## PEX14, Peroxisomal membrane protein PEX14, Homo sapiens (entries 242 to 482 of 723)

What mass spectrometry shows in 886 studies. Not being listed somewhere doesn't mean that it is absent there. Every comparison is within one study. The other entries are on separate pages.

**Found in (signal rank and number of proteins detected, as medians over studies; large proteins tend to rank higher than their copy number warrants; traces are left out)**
- Calu-3 cells | rank 2800 of 7400 (2 studies, 2100 to 3500)
- Panc-1 cells | rank 2600 of 6600 (5 studies, 1900 to 3200)
- THP-1 cells | rank 2500 of 5900 (12 studies, middle half 2100 to 2900)
- Calu-3 cells (Homo sapiens with Severe acute respiratory syndrome coronavirus 2) | rank 2800 of 7400 (3 studies, 2400 to 3600)
- SUM159PT cells | rank 2400 of 5600 (4 studies, 1900 to 3200)
- MDA-MB-231 cells | rank 2400 of 5600 (23 studies, middle half 2100 to 2700)
- bronchoalveolar lavage fluid | rank 2200 of 4600 (1 study)
- bone marrow plasma cells | rank 2500 of 5900 (1 study)
- MDA-MB-231-LM2 cells | rank 2500 of 5600 (1 study)
- temporal cortex | rank 2300 of 4800 (2 studies, 2000 to 2500)
- trophectoderm stem cells | rank 1800 of 3000 (1 study)
- HFFF2 cells | rank 2700 of 6700 (1 study)
- MDA-MB-468 cells | rank 2700 of 6700 (3 studies, 2000 to 3800)
- differentiated neural progenitor cells | rank 2500 of 5900 (1 study)
- A549-ACE2 cells (Homo sapiens with Severe acute respiratory syndrome coronavirus 2) | rank 2500 of 5700 (3 studies, 2500 to 3700)
- liver | rank 2300 of 4800 (14 studies, middle half 2100 to 2500)
- MV4-11 cells | rank 2700 of 6700 (5 studies, 1300 to 3700)
- MRC-5 cells (Homo sapiens with Simian adenovirus Y25 with Severe acute respiratory syndrome coronavirus 2) | rank 2600 of 5900 (1 study)
- Huh7 cells (Homo sapiens with MERS coronavirus) | rank 2800 of 6900 (1 study)
- SKM-1 cells | rank 2600 of 6000 (1 study)
- HCC1937 cells | rank 2100 of 4100 (1 study)
- WI-38 cells | rank 1700 of 2500 (1 study)
- dermal microvascular endothelial cells | rank 2700 of 6700 (2 studies, 2000 to 3500)
- pericytes | rank 2700 of 6500 (1 study)
- alveolar type 2 epithelial cells | rank 1700 of 2600 (1 study)
- iPSC-derived endothelial cells | rank 2700 of 6700 (1 study)
- LS1034 cells | rank 3000 of 7900 (1 study)
- cultured adipocytes | rank 2600 of 6000 (1 study)
- Panc 10.05 cells | rank 2500 of 5500 (1 study)
- trophoblast stem cells | rank 2400 of 5200 (2 studies, 2300 to 2500)
- A549-ACE2 cells | rank 2500 of 5700 (3 studies, 2500 to 4000)
- monocyte-derived mature dendritic cells | rank 2100 of 3900 (1 study)
- limbal epithelial stem cells | rank 2200 of 4100 (1 study)
- premotor cortex | rank 2000 of 3700 (1 study)
- D283 Med cells | rank 3300 of 9600 (1 study)
- keratinocytes | rank 2200 of 4100 (4 studies, 1800 to 2800)
- SNU-C5 cells (Homo sapiens with Escherichia coli) | rank 3200 of 9100 (1 study)
- HaCaT cells (Homo sapiens with Human alphaherpesvirus 1) | rank 2600 of 5800 (1 study)
- foreskin fibroblasts | rank 2400 of 4900 (2 studies, 1800 to 3000)
- Jurkat cells | rank 2700 of 6500 (12 studies, middle half 2300 to 3100)
- HaCaT cells | rank 2900 of 7100 (4 studies, 910 to 3300)
- H1299 cells | rank 2900 of 7300 (3 studies, 2500 to 4400)
- lung | rank 2900 of 7300 (4 studies, 2300 to 3900)
- Flp-In 293 cells | rank 3000 of 7700 (1 study)
- Huh7 cells | rank 2900 of 7500 (8 studies, middle half 2000 to 3800)
- synovial membrane | rank 2800 of 7000 (1 study)
- AML cells | rank 2600 of 5800 (4 studies, 1600 to 2800)
- urothelial tumoroids | rank 2100 of 3800 (1 study)
- Huh7 xenograft tumor (Homo sapiens with Mus musculus) | rank 2300 of 4400 (1 study)
- tumor | rank 2700 of 6200 (1 study)
- SW480 cells | rank 2800 of 6900 (7 studies, 2000 to 4700)
- MEG-01 cells | rank 2900 of 7300 (2 studies, 2800 to 3100)
- iPSC-derived podocytes | rank 2000 of 3400 (1 study)
- LGG275 astrocytoma cells | rank 2500 of 5300 (1 study)
- intestinal organoid monolayers (Homo sapiens with microbial community) | rank 2700 of 6300 (1 study)
- HPNE cells | rank 2400 of 4900 (1 study)
- coronary artery endothelial cells | rank 2400 of 4700 (3 studies, 1900 to 2700)
- U251 cells | rank 2500 of 5400 (3 studies, 2400 to 3400)
- placental villi (Homo sapiens with Zika virus) | rank 2000 of 3200 (1 study)
- MCF-7 cells | rank 2900 of 6900 (15 studies, middle half 2300 to 3500)
- SW620 cells | rank 2800 of 6800 (3 studies, 2600 to 3400)
- OKF6/TERT1 cells | rank 2200 of 4100 (1 study)
- SNU-C5 cells | rank 3100 of 8000 (1 study)
- metastatic pancreatic ductal adenocarcinoma tumor | rank 2900 of 7000 (1 study)
- pleura | rank 2600 of 5500 (1 study)
- SF188 cells | rank 1800 of 2800 (1 study)
- induced neurons | rank 3000 of 7600 (3 studies, 1000 to 4300)
- cartilage chondrocytes | rank 1900 of 3100 (1 study)
- lung microvascular endothelial cells | rank 2400 of 4600 (1 study)
- AGS cells | rank 2500 of 5300 (3 studies, 2500 to 2700)
- HUVEC-CS cells | rank 2700 of 5900 (1 study)
- peripheral blood AML blasts | rank 2600 of 5500 (1 study)
- leukemic stem/progenitor cells | rank 3100 of 7800 (1 study)
- bone marrow mesenchymal stem cells | rank 2600 of 5500 (2 studies)
- SD-1 cells | rank 2700 of 5700 (1 study)
- enteroids | rank 2800 of 6300 (1 study)
- HEK293T cells | rank 2700 of 6000 (32 studies, middle half 2000 to 3100)
- HT-1080 cells | rank 2900 of 6600 (4 studies, 2300 to 4300)
- SK-BR-3 cells | rank 2700 of 5700 (2 studies, 2200 to 3100)
- EOL-1 cells | rank 2700 of 5900 (1 study)
- SH-SY5Y cells | rank 3100 of 7500 (13 studies, middle half 2600 to 3300)
- testis | rank 2700 of 5700 (1 study)
- stratum corneum | rank 2100 of 3500 (1 study)
- MD55A3 cells | rank 3100 of 7700 (1 study)
- KBM-7 cells | rank 3100 of 7500 (1 study)
- OCI-AML5 cells | rank 2700 of 5900 (1 study)
- RCC4 cells | rank 2800 of 6300 (1 study)
- occipital cortex | rank 2200 of 3800 (1 study)
- AsPC-1 cells | rank 2900 of 6700 (1 study)
- coronary artery smooth muscle cells | rank 2100 of 3600 (2 studies, 1900 to 2400)
- T47D cells | rank 2700 of 5700 (4 studies, 1700 to 3700)
- peripheral blood mononuclear cells | rank 2800 of 6100 (4 studies, 2400 to 3300)
- monocyte-derived mature dendritic cells (Homo sapiens with Human alphaherpesvirus 1) | rank 2200 of 3900 (1 study)
- OECM-1 cells | rank 2900 of 6700 (1 study)
- embryonic stem cells | rank 3000 of 7200 (5 studies, 1500 to 4000)
- Patu-T cells | rank 1900 of 2800 (1 study)
- kidney tubular epithelial cells | rank 3400 of 9200 (1 study)
- jejunal mucosa | rank 2900 of 6400 (1 study)
- MOLT-4 cells | rank 2700 of 5600 (2 studies, 2200 to 3200)
- craniopharyngioma | rank 2600 of 5300 (1 study)
- synovial fibroblasts | rank 2300 of 4100 (2 studies, 1300 to 3300)
- KGN cells | rank 2300 of 4100 (3 studies, 2200 to 2500)
- iPSC-derived cardiac cells | rank 3000 of 6800 (1 study)
- lung tumor | rank 2800 of 5900 (2 studies, 2200 to 3400)
- soleus muscle | rank 2200 of 3600 (1 study)
- skeletal muscle myotubes | rank 2100 of 3400 (2 studies)
- RS4;11 cells | rank 2800 of 5800 (1 study)
- prostate cancer cells | rank 3100 of 7100 (3 studies, 760 to 3600)
- HPAC cells | rank 2900 of 6100 (1 study)
- OMM2.3 cells | rank 2100 of 3300 (1 study)
- brown adipocytes | rank 2000 of 3100 (1 study)
- germinal vesicle oocytes | rank 2900 of 6000 (1 study)
- HepG2 cells | rank 2900 of 6200 (19 studies, middle half 2300 to 3300)
- KM12SM cells | rank 3000 of 6700 (1 study)
- OCI-AML3 cells | rank 2400 of 4300 (3 studies, 1700 to 2700)
- myoblasts (Homo sapiens with Zika virus) | rank 2100 of 3300 (1 study)
- RC-K8 cells | rank 3300 of 7800 (1 study)
- THP-1 cells (Homo sapiens with Semliki Forest virus) | rank 2600 of 4900 (1 study)
- H4 neuroglioma cells | rank 2200 of 3500 (1 study)
- induced pluripotent stem cells | rank 3300 of 7700 (11 studies, middle half 3100 to 3800)
- HepAD38 cells | rank 2500 of 4400 (1 study)
- Huh7 cells (Homo sapiens with SARS coronavirus) | rank 3000 of 6500 (1 study)
- pancreatic neuroendocrine neoplasm | rank 3100 of 7000 (1 study)
- A375R cells | rank 2800 of 5600 (1 study)
- A549 cells (Homo sapiens with Influenza A virus) | rank 3500 of 8600 (3 studies, 3200 to 3500)
- HEK293 Flp-In cells | rank 3400 of 8400 (1 study)
- peripheral blood leukemia cells | rank 2800 of 5600 (3 studies, 2800 to 3000)
- mature monocyte-derived dendritic cells (Homo sapiens with human herpesvirus 1) | rank 2300 of 3800 (1 study)
- SIG-M5 cells | rank 2900 of 5800 (1 study)
- RKO cells | rank 3100 of 7000 (5 studies, 2500 to 4400)
- GSC456 glioblastoma stem cells | rank 3100 of 7000 (1 study)
- frontal cortex | rank 2200 of 3300 (1 study)
- HPAF-II cells | rank 2600 of 4900 (1 study)
- SCC-25 cells | rank 2200 of 3300 (1 study)
- dermal lymphatic endothelial cells | rank 2600 of 4600 (1 study)
- cardiac fibroblasts | rank 2400 of 3900 (1 study)
- SK-MEL-239 cells | rank 2600 of 4700 (1 study)
- myoblasts | rank 2200 of 3400 (1 study)
- lentoid bodies | rank 3500 of 8700 (1 study)
- MFM223 and MDA-MB-231 cells | rank 3200 of 6900 (1 study)
- prostate tumor orthograft (Homo sapiens with Mus musculus) | rank 2100 of 3000 (1 study)
- blood platelets | rank 2300 of 3700 (2 studies, 2100 to 2500)
- AC16 cells | rank 3100 of 6500 (2 studies, 2800 to 3300)
- TEX cells | rank 3100 of 6800 (1 study)
- heart left ventricle | rank 3100 of 6800 (2 studies, 2600 to 3600)
- placental villi | rank 2200 of 3200 (1 study)
- RPMI-8226 cells | rank 3000 of 6200 (2 studies, 2500 to 3500)
- transplanted colon organoids | rank 3100 of 6700 (1 study)
- NALM-6 cells | rank 3500 of 8100 (1 study)
- liver metastasis | rank 3200 of 7000 (1 study)
- CuFi-5 cells | rank 2300 of 3700 (1 study)
- dermal fibroblasts | rank 2900 of 5700 (8 studies, middle half 2200 to 3000)
- Hep3B2.1-7 cells | rank 3100 of 6600 (1 study)
- nasal epithelium ALI culture (Homo sapiens with Severe acute respiratory syndrome coronavirus 2) | rank 2500 of 4300 (1 study)
- VCaP cells | rank 3100 of 6300 (2 studies, 3000 to 3100)
- WPMY-1 cells | rank 2100 of 3100 (1 study)
- T cells | rank 2800 of 5100 (3 studies, 2100 to 3200)
- iPSC-derived midbrain dopaminergic neurons | rank 3200 of 6800 (2 studies, 2300 to 4100)
- A549 cells | rank 3300 of 7100 (18 studies, middle half 2900 to 3900)
- Caco-2 cells (Homo sapiens with Severe acute respiratory syndrome coronavirus 2) | rank 3100 of 6100 (2 studies, 2900 to 3200)
- MCF7-TR cells | rank 2200 of 3100 (1 study)
- SEM cells | rank 3500 of 8100 (1 study)
- NCI-H2030 cells | rank 3100 of 6200 (1 study)
- brain | rank 2700 of 4900 (4 studies, 960 to 3600)
- hTERT RPE-1 cells | rank 3500 of 7800 (2 studies, 3300 to 3700)
- OVCAR-8 cells | rank 3100 of 6300 (2 studies, 2800 to 3400)
- GP2d cells | rank 3100 of 6200 (1 study)
- LX-2 cells | rank 3400 of 7300 (2 studies, 3200 to 3600)
- AMO-1 cells | rank 2900 of 5300 (1 study)
- diffuse intrinsic pontine glioma cells | rank 2300 of 3300 (1 study)
- LNCaP cells | rank 3200 of 6300 (5 studies, 1700 to 4000)
- Caco-2 cells | rank 3200 of 6300 (2 studies, 2800 to 3500)
- intestinal epithelial cell monolayers | rank 2900 of 5500 (1 study)
- nasal epithelium ALI culture | rank 2600 of 4300 (1 study)
- dentate gyrus | rank 2800 of 4900 (1 study)
- NCI-H1568 cells | rank 3400 of 7200 (1 study)
- brain microvascular endothelial cells | rank 2900 of 5100 (4 studies, 2600 to 3400)
- PSN1 cells | rank 3800 of 8900 (1 study)
- mobilized peripheral blood CD34+ cells | rank 3700 of 8300 (1 study)
- jejunal enteroids | rank 3300 of 6700 (1 study)
- kidney | rank 3200 of 6400 (1 study)
- liver sinusoidal endothelial cells | rank 3300 of 6800 (1 study)
- TIG-3 cells | rank 3300 of 6700 (1 study)
- temporal lobe | rank 2500 of 3800 (1 study)
- UM-UC-3 cells | rank 2900 of 5200 (1 study)
- SK-MEL-2 cells | rank 3300 of 6600 (1 study)
- iPSC-derived astrocytes | rank 3400 of 6800 (4 studies, 1600 to 4700)
- colon | rank 2800 of 4800 (3 studies, 2400 to 3200)
- OE33 cells | rank 2500 of 3700 (1 study)
- BT40 cells | rank 2800 of 4600 (1 study)
- KM12C cells | rank 3400 of 6800 (1 study)
- 143B cells | rank 2700 of 4500 (1 study)
- embryoid bodies | rank 3500 of 7200 (1 study)
- A549 cells (Homo sapiens with Simian adenovirus Y25 with Severe acute respiratory syndrome coronavirus 2) | rank 3300 of 6400 (1 study)
- MM.1S cells | rank 3300 of 6400 (6 studies, 1900 to 4300)
- H460 cells | rank 3300 of 6500 (1 study)
- trophectoderm-like cells | rank 3800 of 8600 (1 study)
- kidney tubules | rank 2900 of 5000 (1 study)
- hippocampal graft (Homo sapiens with Mus musculus) | rank 3600 of 7600 (1 study)
- 451Lu cells | rank 2600 of 4000 (1 study)
- myotubes | rank 2900 of 4800 (1 study)
- GAMG cells | rank 3500 of 7000 (2 studies, 3300 to 3600)
- colon goblet cells | rank 3400 of 6800 (1 study)
- ovarian clear cell carcinoma cells | rank 3300 of 6100 (1 study)
- 22Rv1 cells | rank 3000 of 5200 (5 studies, 1200 to 3400)
- A-498 cells | rank 3600 of 7400 (1 study)
- glioblastoma cells | rank 3500 of 7200 (3 studies, 2900 to 3700)
- colorectal cancer organoids | rank 3300 of 6200 (3 studies, 1700 to 3800)
- MelJuSo cells | rank 3000 of 5000 (2 studies, 2200 to 3800)
- Ewing sarcoma xenograft tumors (Homo sapiens with Mus musculus) | rank 3100 of 5600 (1 study)
- HFFF-TERT fibroblasts (Homo sapiens with human cytomegalovirus) | rank 3200 of 5800 (1 study)
- high-grade glioma | rank 2800 of 4600 (1 study)
- SK-N-BE(2) cells (Homo sapiens with Human alphaherpesvirus 3) | rank 3200 of 5600 (1 study)
- esophagus | rank 3300 of 6000 (1 study)
- pluripotent stem cell-derived neurons | rank 2700 of 4100 (1 study)
- hippocampus | rank 2700 of 4100 (1 study)
- cervical squamous cell carcinoma cells | rank 3400 of 6300 (1 study)
- ovarian tumor | rank 3700 of 7300 (3 studies, 3500 to 3800)
- pluripotent stem cells | rank 3200 of 5600 (1 study)
- AML blasts | rank 3100 of 5000 (1 study)
- KMS-34 cells | rank 3000 of 4700 (1 study)
- SW1463 cells | rank 4000 of 8600 (1 study)
- KM12L4a cells | rank 3300 of 5600 (1 study)
- BJ-5ta cells | rank 3500 of 6400 (1 study)
- iPSC-derived neurons | rank 3600 of 6900 (3 studies, 3000 to 5200)
- CD34+ bone marrow cells | rank 2800 of 4100 (1 study)
- Ramos cells | rank 3300 of 5500 (4 studies, 2300 to 3500)
- cardiac organoids | rank 3600 of 6600 (1 study)
- umbilical vein endothelial cells | rank 3400 of 5900 (3 studies, 2900 to 3600)
- naive pluripotent stem cells | rank 2900 of 4300 (1 study)
- head and neck squamous cell carcinoma tumor | rank 4300 of 9200 (1 study)
- articular chondrocytes | rank 3800 of 7200 (1 study)
- breast tumor | rank 3000 of 4600 (3 studies, 2500 to 3200)
- dental pulp stem cells | rank 3000 of 4400 (1 study)
- low-grade serous ovarian carcinoma cell lines | rank 3300 of 5500 (1 study)
- cerebral cortex | rank 3400 of 5600 (3 studies, 2500 to 3700)
- medulloblastoma | rank 4100 of 8200 (1 study)
- medulloblastoma tumor | rank 4100 of 8300 (1 study)
- breast | rank 3900 of 7300 (1 study)
- CA1 region of hippocampus | rank 3300 of 5300 (1 study)
- right atrium | rank 3300 of 5200 (1 study)